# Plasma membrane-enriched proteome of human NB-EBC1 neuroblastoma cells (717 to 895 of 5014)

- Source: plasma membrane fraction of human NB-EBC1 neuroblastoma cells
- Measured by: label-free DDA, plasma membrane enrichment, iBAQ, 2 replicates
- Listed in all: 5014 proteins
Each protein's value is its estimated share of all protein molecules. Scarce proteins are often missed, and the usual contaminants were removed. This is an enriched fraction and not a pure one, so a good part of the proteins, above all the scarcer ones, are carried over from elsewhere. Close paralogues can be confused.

GOSR1 (Golgi SNAP receptor complex member 1): 0.022%, known location: Golgi; SH3BGRL3 (SH3 domain-binding glutamic acid-rich-like protein 3): 0.022%, known location: cytoplasm and cytosol; STOM (Stomatin): 0.022%, known location: cell membrane and cytoplasm; PSMC6 (26S proteasome regulatory subunit 10B): 0.022%, known location: cytoplasm and nucleus; KPNA2 (Importin subunit alpha-1): 0.021%, known location: cytoplasm and nucleus; GFRA3 (GDNF family receptor alpha-3): 0.021%, known location: cell membrane; CPVL (Probable serine carboxypeptidase CPVL): 0.021%; ABHD12 (Lysophosphatidylserine lipase ABHD12): 0.021%, known location: endoplasmic reticulum; LYPLA2 (Acyl-protein thioesterase 2): 0.021%, known location: cytoplasm; YIF1B (Protein YIF1B): 0.021%, known location: endoplasmic reticulum and Golgi; PFDN4 (Prefoldin subunit 4): 0.021%, known location: nucleus and cytoplasm; SCG3 (Secretogranin-3): 0.021%, known location: cytoplasmic vesicle and secretory vesicle; NUDT5 (ADP-sugar pyrophosphatase): 0.021%, known location: nucleus; NDUFA4 (Cytochrome c oxidase subunit NDUFA4): 0.021%, known location: mitochondrion; ABCD3 (ATP-binding cassette sub-family D member 3): 0.021%, known location: peroxisome; EMC1 (ER membrane protein complex subunit 1): 0.021%, known location: endoplasmic reticulum; DDX5 (Probable ATP-dependent RNA helicase DDX5): 0.021%, known location: nucleus and nucleolus; GPC6 (Glypican-6): 0.021%, known location: cell membrane and secreted; TP53I11 (Tumor protein p53-inducible protein 11): 0.021%, known location: membrane; RAB3C (Ras-related protein Rab-3C): 0.021%, known location: cell membrane; CAND1 (Cullin-associated NEDD8-dissociated protein 1): 0.021%, known location: cytoplasm and nucleus; ARF6 (ADP-ribosylation factor 6): 0.021%, known location: cytoplasm and cytosol; NDUFA8 (NADH dehydrogenase [ubiquinone] 1 alpha subcomplex subunit 8): 0.021%, known location: mitochondrion.
SRPRB (Signal recognition particle receptor subunit beta): 0.021%, known location: endoplasmic reticulum; PSEN1 (Presenilin-1): 0.021%, known location: endoplasmic reticulum and Golgi; TMX3 (Protein disulfide-isomerase TMX3): 0.021%, known location: endoplasmic reticulum; EMC7 (Endoplasmic reticulum membrane protein complex subunit 7): 0.021%, known location: endoplasmic reticulum; SLC30A7 (Zinc transporter 7): 0.021%, known location: Golgi and cytoplasmic vesicle; TMOD1 (Tropomodulin-1): 0.021%, known location: cytoplasm and cytoskeleton; H2AC18/H2AC20 (Histone H2A type 2-A): 0.02%, known location: nucleus and chromosome; VMA22 (Vacuolar ATPase assembly protein VMA22): 0.02%, known location: endosome and lysosome; SLC39A10 (Zinc transporter ZIP10): 0.02%, known location: cell membrane and apical cell membrane; EMC8 (ER membrane protein complex subunit 8): 0.02%, known location: endoplasmic reticulum; ARPC2 (Actin-related protein 2/3 complex subunit 2): 0.02%, known location: cytoplasm and cytoskeleton; PLXNB2 (Plexin-B2): 0.02%, known location: cell membrane; HNRNPD (Heterogeneous nuclear ribonucleoprotein D0): 0.02%, known location: nucleus and cytoplasm; PDZD11 (PDZ domain-containing protein 11): 0.02%, known location: secreted and cytoplasm; SUB1 (Activated RNA polymerase II transcriptional coactivator p15): 0.02%, known location: nucleus; DYNC1I2 (Cytoplasmic dynein 1 intermediate chain 2): 0.02%, known location: cytoplasm and cytoskeleton; PGAM1 (Phosphoglycerate mutase 1): 0.02%; PLBD2 (Putative phospholipase B-like 2): 0.02%, known location: lysosome; MXRA7 (Matrix-remodeling-associated protein 7): 0.02%, known location: membrane; RPL28 (Large ribosomal subunit protein eL28): 0.02%, known location: cytoplasm; FABP5 (Fatty acid-binding protein 5): 0.02%, known location: cytoplasm and nucleus; PSMA5 (Proteasome subunit alpha type-5): 0.02%, known location: cytoplasm and nucleus; SCFD1 (Sec1 family domain-containing protein 1): 0.02%, known location: cytoplasm and endoplasmic reticulum.
CD99 (CD99 antigen): 0.02%, known location: membrane; ATP5PD (ATP synthase peripheral stalk subunit d, mitochondrial): 0.02%, known location: mitochondrion; CLPTM1L (Lipid scramblase CLPTM1L): 0.02%, known location: endoplasmic reticulum; HNRNPH1 (Heterogeneous nuclear ribonucleoprotein H): 0.02%, known location: nucleus and nucleoplasm; CACNA2D2 (Voltage-dependent calcium channel subunit alpha-2/delta-2): 0.019%, known location: membrane; REEP6 (Receptor expression-enhancing protein 6): 0.019%, known location: endoplasmic reticulum and cytoplasmic vesicle; SRC (Proto-oncogene tyrosine-protein kinase Src): 0.019%, known location: cell membrane and mitochondrion; ANP32E (Acidic leucine-rich nuclear phosphoprotein 32 family member E): 0.019%, known location: cytoplasm and nucleus; RPL32 (Large ribosomal subunit protein eL32): 0.019%, known location: cytoplasm; TSPAN14 (Tetraspanin-14): 0.019%, known location: cell membrane; SEL1L (Protein sel-1 homolog 1): 0.019%, known location: endoplasmic reticulum; CLTA (Clathrin light chain A): 0.019%, known location: cytoplasmic vesicle membrane and membrane; PTK7 (Inactive tyrosine-protein kinase 7): 0.019%, known location: membrane and cell junction; STT3B (Dolichyl-diphosphooligosaccharide--protein glycosyltransferase subunit STT3B): 0.019%, known location: endoplasmic reticulum; TMEM119 (Transmembrane protein 119): 0.019%, known location: cell membrane and cytoplasm; SCAMP2 (Secretory carrier-associated membrane protein 2): 0.019%, known location: Golgi and recycling endosome membrane; PTP4A1 (Protein tyrosine phosphatase type IVA 1): 0.019%, known location: cell membrane and early endosome; SLC7A1 (High affinity cationic amino acid transporter 1): 0.019%, known location: cell membrane; NDUFS3 (NADH dehydrogenase [ubiquinone] iron-sulfur protein 3, mitochondrial): 0.019%, known location: mitochondrion; IGF2R (Cation-independent mannose-6-phosphate receptor): 0.019%, known location: Golgi and endosome membrane; HPRT1 (Hypoxanthine-guanine phosphoribosyltransferase): 0.019%, known location: cytoplasm; CPNE8 (Copine-8): 0.019%; DPYSL5 (Dihydropyrimidinase-related protein 5): 0.019%, known location: cytoplasm.
RUVBL2 (RuvB-like 2): 0.019%, known location: nucleus and nucleoplasm; HSD17B10 (3-hydroxyacyl-CoA dehydrogenase type-2): 0.019%, known location: mitochondrion; NUP62 (Nuclear pore glycoprotein p62): 0.019%, known location: nucleus and nuclear pore complex; FAR1 (Fatty acyl-CoA reductase 1): 0.019%, known location: peroxisome; PSMC3 (26S proteasome regulatory subunit 6A): 0.019%, known location: cytoplasm and nucleus; GALC (Galactocerebrosidase): 0.019%, known location: lysosome; OCIAD1 (OCIA domain-containing protein 1): 0.019%, known location: endosome; PEA15 (Astrocytic phosphoprotein PEA-15): 0.019%, known location: cytoplasm; OCC1 (Overexpressed in colon carcinoma 1 protein): 0.019%; NONO (Non-POU domain-containing octamer-binding protein): 0.019%, known location: nucleus and nucleolus; SEPTIN9 (Septin-9): 0.019%, known location: cytoplasm and cytoskeleton; GLB1 (Beta-galactosidase): 0.018%, known location: lysosome and cytoplasm; NOMO1 (BOS complex subunit NOMO1): 0.018%, known location: endoplasmic reticulum; TMPO (Lamina-associated polypeptide 2, isoform alpha): 0.018%, known location: nucleus and chromosome; PDCD6 (Programmed cell death protein 6): 0.018%, known location: endoplasmic reticulum and cytoplasmic vesicle; STXBP3 (Syntaxin-binding protein 3): 0.018%, known location: cytoplasm and cytosol; QSOX2 (Sulfhydryl oxidase 2): 0.018%, known location: membrane and secreted; SFPQ (Splicing factor, proline- and glutamine-rich): 0.018%, known location: nucleus and cytoplasm; THEM6 (Protein THEM6): 0.018%, known location: secreted; IGSF3 (Immunoglobulin superfamily member 3): 0.018%, known location: membrane; CFL2 (Cofilin-2): 0.018%, known location: nucleus and cytoplasm; SPTBN2 (Spectrin beta chain, non-erythrocytic 2): 0.018%, known location: cytoplasm and cytoskeleton; SLC7A5 (Large neutral amino acids transporter small subunit 1): 0.018%, known location: apical cell membrane and cell membrane.
NEDD8 (Ubiquitin-like protein NEDD8): 0.018%, known location: nucleus; RHOB (Rho-related GTP-binding protein RhoB): 0.018%, known location: late endosome membrane and cell membrane; NDUFA13 (NADH dehydrogenase [ubiquinone] 1 alpha subcomplex subunit 13): 0.018%, known location: mitochondrion and nucleus; SELENOI (Ethanolaminephosphotransferase 1): 0.018%, known location: endoplasmic reticulum; ITM2B (Integral membrane protein 2B): 0.018%, known location: Golgi and cell membrane; PPP1CB (Serine/threonine-protein phosphatase PP1-beta catalytic subunit): 0.018%, known location: cytoplasm and nucleus; COX5B (Cytochrome c oxidase subunit 5B, mitochondrial): 0.018%, known location: mitochondrion; AP2M1 (AP-2 complex subunit mu): 0.018%, known location: cell membrane and membrane; SQLE (Squalene monooxygenase): 0.018%, known location: microsome membrane and endoplasmic reticulum; PDGFRB (Platelet-derived growth factor receptor beta): 0.018%, known location: cell membrane and cytoplasmic vesicle; YKT6 (Synaptobrevin homolog YKT6): 0.018%, known location: cytoplasm and cytosol; BRK1 (Protein BRICK1): 0.018%, known location: cytoplasm and cytoskeleton; VANGL2 (Vang-like protein 2): 0.017%, known location: cell membrane; DLG1 (Disks large homolog 1): 0.017%, known location: cell membrane and basolateral cell membrane; HADHA (Trifunctional enzyme subunit alpha, mitochondrial): 0.017%, known location: mitochondrion; KDELR2 (ER lumen protein-retaining receptor 2): 0.017%, known location: endoplasmic reticulum and Golgi; GBA1 (Lysosomal acid glucosylceramidase): 0.017%, known location: lysosome; AP2A2 (AP-2 complex subunit alpha-2): 0.017%, known location: cell membrane and membrane; RHEB (GTP-binding protein Rheb): 0.017%, known location: endomembrane system and lysosome; C6orf120 (UPF0669 protein C6orf120): 0.017%, known location: secreted; MESD (LRP chaperone MESD): 0.017%, known location: endoplasmic reticulum; STX3 (Syntaxin-3): 0.017%, known location: apical cell membrane and nucleus; PSMC5 (26S proteasome regulatory subunit 8): 0.017%, known location: cytoplasm and nucleus.
PCBP1 (Poly(rC)-binding protein 1): 0.017%, known location: nucleus and cytoplasm; TOMM7 (Mitochondrial import receptor subunit TOM7 homolog): 0.017%, known location: mitochondrion; H2BC21/H2BC3/H2BC17/… (Histone H2B type 2-E): 0.017%, known location: nucleus and chromosome; CHMP4B (Charged multivesicular body protein 4b): 0.017%, known location: cytoplasm and cytosol; EIF1 (Eukaryotic translation initiation factor 1): 0.017%, known location: cytoplasm; UBE2M (NEDD8-conjugating enzyme Ubc12): 0.017%; TMEM50A (Transmembrane protein 50A): 0.017%, known location: membrane; CD63 (CD63 antigen): 0.017%, known location: cell membrane and lysosome; GLMP (Glycosylated lysosomal membrane protein): 0.017%, known location: lysosome; ALG2 (Alpha-1,3/1,6-mannosyltransferase ALG2): 0.017%, known location: endoplasmic reticulum; UQCR10 (Cytochrome b-c1 complex subunit 9): 0.017%, known location: mitochondrion; PAFAH1B2 (Platelet-activating factor acetylhydrolase IB subunit alpha2): 0.017%, known location: cytoplasm; TPD52L2 (Tumor protein D54): 0.017%; SPTLC2 (Serine palmitoyltransferase 2): 0.017%, known location: endoplasmic reticulum; ELOVL5 (Very long chain fatty acid elongase 5): 0.017%, known location: endoplasmic reticulum and cell projection; RPS11 (Small ribosomal subunit protein uS17): 0.017%, known location: cytoplasm and nucleus; BCAT1 (Branched-chain-amino-acid aminotransferase, cytosolic): 0.017%, known location: cytoplasm; TIPRL (TIP41-like protein): 0.017%, known location: cytoplasm; BORCS7 (BLOC-1-related complex subunit 7): 0.017%, known location: lysosome; SPRY4 (Protein sprouty homolog 4): 0.017%, known location: cytoplasm and cell projection; AUP1 (Lipid droplet-regulating VLDL assembly factor AUP1): 0.017%, known location: endoplasmic reticulum and lipid droplet; DNAJC13 (DnaJ homolog subfamily C member 13): 0.017%, known location: early endosome and early endosome membrane; SLC4A7 (Sodium bicarbonate cotransporter 3): 0.017%, known location: basolateral cell membrane and apical cell membrane.
FLVCR1 (Choline/ethanolamine transporter FLVCR1): 0.017%, known location: cell membrane and mitochondrion; ARFRP1 (ADP-ribosylation factor-related protein 1): 0.016%, known location: Golgi; COMMD9 (COMM domain-containing protein 9): 0.016%, known location: nucleus and cytoplasmic vesicle; PRRT4 (Proline-rich transmembrane protein 4): 0.016%, known location: membrane; ACTB (Actin, cytoplasmic 1): 0.016%, known location: cytoplasm and cytoskeleton; ADSS2 (Adenylosuccinate synthetase isozyme 2): 0.016%, known location: cytoplasm and mitochondrion; CDIPT (CDP-diacylglycerol--inositol 3-phosphatidyltransferase): 0.016%, known location: endoplasmic reticulum and cell membrane; UFSP2 (Ufm1-specific protease 2): 0.016%, known location: endoplasmic reticulum and cytoplasm; TOMM6 (Mitochondrial import receptor subunit TOM6 homolog): 0.016%, known location: mitochondrion; AP1B1 (AP-1 complex subunit beta-1): 0.016%, known location: Golgi and cytoplasmic vesicle; PFDN6 (Prefoldin subunit 6): 0.016%; SLC12A2 (Solute carrier family 12 member 2): 0.016%, known location: basolateral cell membrane; LNPK (Endoplasmic reticulum junction formation protein lunapark): 0.016%, known location: endoplasmic reticulum; EIF4H (Eukaryotic translation initiation factor 4H): 0.016%, known location: cytoplasm and perinuclear region; VSNL1 (Visinin-like protein 1): 0.016%; LDAH (Lipid droplet-associated hydrolase): 0.016%, known location: lipid droplet and endoplasmic reticulum; PSMA4 (Proteasome subunit alpha type-4): 0.016%, known location: cytoplasm and nucleus; ACLY (ATP-citrate synthase): 0.016%, known location: cytoplasm and cytosol; FUNDC1 (FUN14 domain-containing protein 1): 0.016%, known location: mitochondrion; IGF2BP1 (Insulin-like growth factor 2 mRNA-binding protein 1): 0.016%, known location: nucleus and cytoplasm; PALM (Paralemmin-1): 0.016%, known location: cell membrane and cell projection; TUFM (Elongation factor Tu, mitochondrial): 0.016%, known location: mitochondrion; FH (Fumarate hydratase, mitochondrial): 0.016%, known location: mitochondrion and cytoplasm.
NECTIN3 (Nectin-3): 0.016%, known location: cell membrane and postsynaptic cell membrane; LIPA (Lysosomal acid lipase/cholesteryl ester hydrolase): 0.016%, known location: lysosome; PFKM (ATP-dependent 6-phosphofructokinase, muscle type): 0.016%, known location: cytoplasm; ACOX1 (Peroxisomal acyl-coenzyme A oxidase 1): 0.016%, known location: peroxisome; FNDC3A (Fibronectin type-III domain-containing protein 3A): 0.016%, known location: Golgi; NSG2 (Neuronal vesicle trafficking-associated protein 2): 0.016%, known location: membrane and Golgi; RAB13 (Ras-related protein Rab-13): 0.015%, known location: cell membrane and cytoplasmic vesicle membrane; BCAP31 (B-cell receptor-associated protein 31): 0.015%, known location: endoplasmic reticulum; GPC1 (Glypican-1): 0.015%, known location: cell membrane and endosome; RPL23A (Large ribosomal subunit protein uL23): 0.015%, known location: cytoplasm and nucleus; SGPL1 (Sphingosine-1-phosphate lyase 1): 0.015%, known location: endoplasmic reticulum; FAM234A (Protein FAM234A): 0.015%, known location: membrane; NDUFB6 (NADH dehydrogenase [ubiquinone] 1 beta subcomplex subunit 6): 0.015%, known location: mitochondrion; STRAP (Serine-threonine kinase receptor-associated protein): 0.015%, known location: cytoplasm and nucleus; PPP2R5E (Serine/threonine-protein phosphatase 2A 56 kDa regulatory subunit epsilon isoform): 0.015%, known location: cytoplasm; ARPC3 (Actin-related protein 2/3 complex subunit 3): 0.015%, known location: cytoplasm and cytoskeleton; HSD17B11 (Estradiol 17-beta-dehydrogenase 11): 0.015%, known location: endoplasmic reticulum and lipid droplet; PRKAR2A (cAMP-dependent protein kinase type II-alpha regulatory subunit): 0.015%, known location: cytoplasm and cell membrane.